## SEC23 interacting protein (SEC23IP) in Bos taurus [E1BKW5]

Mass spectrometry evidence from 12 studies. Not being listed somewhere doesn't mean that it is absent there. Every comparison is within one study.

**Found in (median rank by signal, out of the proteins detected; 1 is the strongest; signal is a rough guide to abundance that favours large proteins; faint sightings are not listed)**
- submandibular gland — rank 220 of 3100 (1 study)
- arcuate nucleus — rank 960 of 4300 (1 study)
- endometrial epithelial cells — rank 610 of 1700 (1 study)
- anterior pituitary — rank 940 of 3800 (1 study)
- MDBK cells — rank 890 of 3100 (1 study)
- MDBK cells (Bos taurus with Caprine alphaherpesvirus 1) — rank 910 of 3100 (1 study)
- kidney — rank 1200 of 5200 (1 study)
- granulosa cells — rank 1200 of 4100 (1 study)
- testis — rank 1200 of 4400 (1 study)
- cumulus cells — rank 1200 of 2100 (1 study)
- rumen epithelium — rank 1600 of 3000 (1 study)
- myoblasts — rank 3100 of 4800 (1 study)

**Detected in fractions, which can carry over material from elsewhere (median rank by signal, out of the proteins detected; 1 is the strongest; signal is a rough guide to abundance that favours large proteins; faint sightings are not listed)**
- endometrium, decellularized extracellular matrix — rank 560 of 1900 (1 study)

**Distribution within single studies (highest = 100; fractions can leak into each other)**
- endometrium decellularized extracellular matrix 100, oviduct decellularized extracellular matrix 58, ovarian cortex decellularized extracellular matrix 54, ovarian medulla decellularized extracellular matrix 35